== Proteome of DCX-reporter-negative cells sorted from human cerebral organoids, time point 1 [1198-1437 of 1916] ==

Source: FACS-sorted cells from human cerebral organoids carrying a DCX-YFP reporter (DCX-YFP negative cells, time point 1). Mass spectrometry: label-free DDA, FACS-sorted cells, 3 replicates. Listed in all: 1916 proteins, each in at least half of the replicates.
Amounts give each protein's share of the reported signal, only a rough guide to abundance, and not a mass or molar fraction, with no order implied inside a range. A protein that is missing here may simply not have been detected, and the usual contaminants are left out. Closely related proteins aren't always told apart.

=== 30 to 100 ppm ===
• ABCE1, ATP-binding cassette sub-family E member 1
• ABHD10, Palmitoyl-protein thioesterase ABHD10, mitochondrial
• ACY1, Aminoacylase-1
• ACYP1, Acylphosphatase-1
• ADD3, Gamma-adducin
• AGPS, Alkyldihydroxyacetonephosphate synthase, peroxisomal
• ALDH3A2, Aldehyde dehydrogenase family 3 member A2
• AP1G1, AP-1 complex subunit gamma-1
• AP2A2, AP-2 complex subunit alpha-2
• ARL1, ADP-ribosylation factor-like protein 1
• ARL8A, ADP-ribosylation factor-like protein 8A
• ATAD3A/ATAD3C, ATPase family AAA domain-containing protein 3A
• ATG4B, Cysteine protease ATG4B
• ATP6V1B2, V-type proton ATPase subunit B, brain isoform
• ATP6V1G1, V-type proton ATPase subunit G 1
• ATXN10, Ataxin-10
• BCAP31, B-cell receptor-associated protein 31
• BLVRA, Biliverdin reductase A
• BTF3, Transcription factor BTF3
• CAMK2D, Calcium/calmodulin-dependent protein kinase type II subunit delta
• CCAR1, Cell division cycle and apoptosis regulator protein 1
• CDC73, Parafibromin
• CDH2/CDH4, Cadherin-2
• CDK2, Cyclin-dependent kinase 2
• CELF1, CUGBP Elav-like family member 1
• CETN2, Centrin-2
• CHERP, Calcium homeostasis endoplasmic reticulum protein
• CHMP4B, Charged multivesicular body protein 4b
• CLNS1A, Methylosome subunit pICln
• CMPK1, UMP-CMP kinase
• CNPY4, Protein canopy homolog 4
• COMT, Catechol O-methyltransferase
• COPG1, Coatomer subunit gamma-1
• COPS2, COP9 signalosome complex subunit 2
• COPS5, COP9 signalosome complex subunit 5
• COPS6, COP9 signalosome complex subunit 6
• CORO1B, Coronin-1B
• CPSF1, Cleavage and polyadenylation specificity factor subunit 1
• CRB2, Protein crumbs homolog 2
• CSTF1, Cleavage stimulation factor subunit 1
• CTSB, Cathepsin B
• CTTN, Src substrate cortactin
• CWC15, Spliceosome-associated protein CWC15 homolog
• CWC27, Spliceosome-associated protein CWC27 homolog
• CYC1, Cytochrome c1, heme protein, mitochondrial
• DACH1, Dachshund homolog 1
• DAD1, Dolichyl-diphosphooligosaccharide--protein glycosyltransferase subunit DAD1
• DCLK1, Serine/threonine-protein kinase DCLK1
• DCPS, m7GpppX diphosphatase
• DFFA, DNA fragmentation factor subunit alpha
• DHCR7, 7-dehydrocholesterol reductase
• DNAH12, Dynein axonemal heavy chain 12
• DRG1, Developmentally-regulated GTP-binding protein 1
• DTD1, D-aminoacyl-tRNA deacylase 1
• DTYMK, Thymidylate kinase
• DYNLT1, Dynein light chain Tctex-type 1
• EEF1A2, Elongation factor 1-alpha 2
• EHD1/EHD3, EH domain-containing protein 1
• EXOSC2, Exosome complex component RRP4
• EXOSC9, Exosome complex component RRP45
• FAM50A, Protein FAM50A
• FIS1, Mitochondrial fission 1 protein
• FLOT1, Flotillin-1
• FLOT2, Flotillin-2
• FMR1, Fragile X messenger ribonucleoprotein 1
• FRG1, Protein FRG1
• FTO, Alpha-ketoglutarate-dependent dioxygenase FTO
• GABARAP/GABARAPL1, Gamma-aminobutyric acid receptor-associated protein
• GAR1, H/ACA ribonucleoprotein complex subunit 1
• GCN1, Stalled ribosome sensor GCN1
• GLDC, Glycine dehydrogenase (decarboxylating), mitochondrial
• GPS1, COP9 signalosome complex subunit 1
• GPX7, Glutathione peroxidase 7
• GRB2, Growth factor receptor-bound protein 2
• GSS, Glutathione synthetase
• HDGFL3, Hepatoma-derived growth factor-related protein 3
• HEBP2, Heme-binding protein 2
• HGS, Hepatocyte growth factor-regulated tyrosine kinase substrate
• HPRT1, Hypoxanthine-guanine phosphoribosyltransferase
• HSDL1, Inactive hydroxysteroid dehydrogenase-like protein 1
• IARS2, Isoleucine--tRNA ligase, mitochondrial
• ILKAP, Integrin-linked kinase-associated serine/threonine phosphatase 2C
• IRF2BPL, Probable E3 ubiquitin-protein ligase IRF2BPL
• KDM3B, Lysine-specific demethylase 3B
• LLGL1, Lethal(2) giant larvae protein homolog 1
• LMAN1, Protein ERGIC-53
• LRP1, Prolow-density lipoprotein receptor-related protein 1
• LRPAP1, Alpha-2-macroglobulin receptor-associated protein
• LSM12, Protein LSM12
• LYPLA1, Acyl-protein thioesterase 1
• LZIC, Protein LZIC
• LZTFL1, Leucine zipper transcription factor-like protein 1
• MAGED2, Melanoma-associated antigen D2
• MBD3, Methyl-CpG-binding domain protein 3
• MEX3D, RNA-binding protein MEX3D
• MFAP1, Microfibrillar-associated protein 1
• MGST1, Microsomal glutathione S-transferase 1
• MRE11, Double-strand break repair protein MRE11
• MSI2, RNA-binding protein Musashi homolog 2
• MVD, Diphosphomevalonate decarboxylase
• MYH14, Myosin-14
• NAA15, N-alpha-acetyltransferase 15, NatA auxiliary subunit
• NAA50, N-alpha-acetyltransferase 50
• NAGA, Alpha-N-acetylgalactosaminidase
• NANS, N-acetylneuraminate-9-phosphate synthase
• NCBP2, Nuclear cap-binding protein subunit 2
• NDUFA13, NADH dehydrogenase [ubiquinone] 1 alpha subcomplex subunit 13
• NDUFA6, NADH dehydrogenase [ubiquinone] 1 alpha subcomplex subunit 6
• NDUFB10, NADH dehydrogenase [ubiquinone] 1 beta subcomplex subunit 10
• NDUFV1, NADH dehydrogenase [ubiquinone] flavoprotein 1, mitochondrial
• NOLC1, Nucleolar and coiled-body phosphoprotein 1
• NPC2, NPC intracellular cholesterol transporter 2
• NPLOC4, Nuclear protein localization protein 4 homolog
• NPM3, Nucleoplasmin-3
• NSD2, Histone-lysine N-methyltransferase NSD2
• NSUN2, RNA cytosine C(5)-methyltransferase NSUN2
• NUDCD2, NudC domain-containing protein 2
• NUDT1, Oxidized purine nucleoside triphosphate hydrolase
• NUDT2, Bis(5'-nucleosyl)-tetraphosphatase [asymmetrical]
• NUP133, Nuclear pore complex protein Nup133
• NUP50, Nuclear pore complex protein Nup50
• NUP58, Nucleoporin p58/p45
• NUP62, Nuclear pore glycoprotein p62
• NXF1, Nuclear RNA export factor 1
• NXN, Nucleoredoxin
• OAT, Ornithine aminotransferase, mitochondrial
• OGDH, 2-oxoglutarate dehydrogenase complex component E1
• PAPOLA/PAPOLB, Poly(A) polymerase alpha
• PDCD4, Programmed cell death protein 4
• PDXK, Pyridoxal kinase
• PEF1, Peflin
• PGM1, Phosphoglucomutase-1
• PGM5, Phosphoglucomutase-like protein 5
• PGP, Glycerol-3-phosphate phosphatase
• PICALM, Phosphatidylinositol-binding clathrin assembly protein
• PIN1, Peptidyl-prolyl cis-trans isomerase NIMA-interacting 1
• PLAA, Phospholipase A-2-activating protein
• PLCG1, 1-phosphatidylinositol 4,5-bisphosphate phosphodiesterase gamma-1
• PNKP, Bifunctional polynucleotide phosphatase/kinase
• POFUT1, GDP-fucose protein O-fucosyltransferase 1
• POLE3, DNA polymerase epsilon subunit 3
• POLR2A, DNA-directed RNA polymerase II subunit RPB1
• POU3F2/POU3F3/POU3F1, POU domain, class 3, transcription factor 2
• PPA2, Inorganic pyrophosphatase 2, mitochondrial
• PPME1, Protein phosphatase methylesterase 1
• PPP1R10, Serine/threonine-protein phosphatase 1 regulatory subunit 10
• PPP1R14B, Protein phosphatase 1 regulatory subunit 14B
• PRKACA, cAMP-dependent protein kinase catalytic subunit alpha
• PRKRA, Interferon-inducible double-stranded RNA-dependent protein kinase activator A
• PRMT5, Protein arginine N-methyltransferase 5
• PRPF31, U4/U6 small nuclear ribonucleoprotein Prp31
• PRPF38A, Pre-mRNA-splicing factor 38A
• PRPSAP2, Phosphoribosyl pyrophosphate synthase-associated protein 2
• PSMD8, 26S proteasome non-ATPase regulatory subunit 8
• PSMD9, 26S proteasome non-ATPase regulatory subunit 9
• PSPH, Phosphoserine phosphatase
• PTK2, Focal adhesion kinase 1
• PTK7, Inactive tyrosine-protein kinase 7
• QPRT, Nicotinate-nucleotide pyrophosphorylase [carboxylating]
• RAB3GAP2, Rab3 GTPase-activating protein non-catalytic subunit
• RAB5B, Ras-related protein Rab-5B
• RAD23A, UV excision repair protein RAD23 homolog A
• RANBP3, Ran-binding protein 3
• RAVER1, Ribonucleoprotein PTB-binding 1
• RBM12B, RNA-binding protein 12B
• RBM17, Splicing factor 45
• RBM22, Pre-mRNA-splicing factor RBM22
• RBM25, RNA-binding protein 25
• RBM26, RNA-binding protein 26
• RBM42, RNA-binding protein 42
• RBM8A, RNA-binding protein 8A
• RDH11, Retinol dehydrogenase 11
• RFC3, Replication factor C subunit 3
• RFC5, Replication factor C subunit 5
• RPRD1A, Regulation of nuclear pre-mRNA domain-containing protein 1A
• RPS27, Small ribosomal subunit protein eS27
• RSF1, Remodeling and spacing factor 1
• SAFB2, Scaffold attachment factor B2
• SAMM50, Sorting and assembly machinery component 50 homolog
• SART1, U4/U6.U5 tri-snRNP-associated protein 1
• SCARB2, Lysosome membrane protein 2
• SDCBP, Syntenin-1
• SEC24C, Protein transport protein Sec24C
• SH3GLB1, Endophilin-B1
• SLC25A24, Mitochondrial adenyl nucleotide antiporter SLC25A24
• SLTM, SAFB-like transcription modulator
• SMARCD1, SWI/SNF-related matrix-associated actin-dependent regulator of chromatin subfamily D member 1
• SMC2, Structural maintenance of chromosomes protein 2
• SNX1, Sorting nexin-1
• SNX12, Sorting nexin-12
• SORD, Sorbitol dehydrogenase
• SREK1, Splicing regulatory glutamine/lysine-rich protein 1
• SUCLG2, Succinate--CoA ligase [GDP-forming] subunit beta, mitochondrial
• SUGP2, SURP and G-patch domain-containing protein 2
• SUN2, SUN domain-containing protein 2
• SUPT5H, Transcription elongation factor SPT5
• TAGLN3, Transgelin-3
• TBL1XR1, F-box-like/WD repeat-containing protein TBL1XR1
• TIGAR, Fructose-2,6-bisphosphatase TIGAR
• TIMM44, Mitochondrial import inner membrane translocase subunit TIM44
• TIPRL, TIP41-like protein
• TJP1, Tight junction protein 1
• TOMM70, Mitochondrial import receptor subunit TOM70
• TPP1, Tripeptidyl-peptidase 1
• TRNT1, CCA tRNA nucleotidyltransferase 1, mitochondrial
• TSNAX, Translin-associated protein X
• TTLL12, Tubulin--tyrosine ligase-like protein 12
• UBA6, Ubiquitin-like modifier-activating enzyme 6
• UBE2V1, Ubiquitin-conjugating enzyme E2 variant 1
• UBQLN1, Ubiquilin-1
• UCHL3, Ubiquitin carboxyl-terminal hydrolase isozyme L3
• UHRF1, E3 ubiquitin-protein ligase UHRF1
• UQCRFS1/UQCRFS1P1, Cytochrome b-c1 complex subunit Rieske, mitochondrial
• USP10, Ubiquitin carboxyl-terminal hydrolase 10
• VAPB, Vesicle-associated membrane protein-associated protein B/C
• VARS1, Valine--tRNA ligase
• VPS26A, Vacuolar protein sorting-associated protein 26A
• WDR18, WD repeat-containing protein 18
• WDR5, WD repeat-containing protein 5
• ZNF207, BUB3-interacting and GLEBS motif-containing protein ZNF207
• ZNF22, Zinc finger protein 22
• ZNF326, DBIRD complex subunit ZNF326

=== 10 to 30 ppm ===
• ATXN2L, Ataxin-2-like protein
• EIF4E, Eukaryotic translation initiation factor 4E
• EPM2AIP1, EPM2A-interacting protein 1
• FKBP8, Peptidyl-prolyl cis-trans isomerase FKBP8
• GALNT2, Polypeptide N-acetylgalactosaminyltransferase 2
• KIF2A, Kinesin-like protein KIF2A
• LAMTOR4, Ragulator complex protein LAMTOR4
• NR2F1/NR2F2, COUP transcription factor 1
• NRBP1, Nuclear receptor-binding protein
• NUP35, Nucleoporin NUP35
• RPS10-NUDT3, Small ribosomal subunit protein eS10
• SLIRP, SRA stem-loop-interacting RNA-binding protein, mitochondrial
• SNX3, Sorting nexin-3
• SRM, Spermidine synthase
• TFAM, Transcription factor A, mitochondrial
• UBQLN2, Ubiquilin-2
• WDR77, Methylosome protein WDR77
• XRCC1, DNA repair protein XRCC1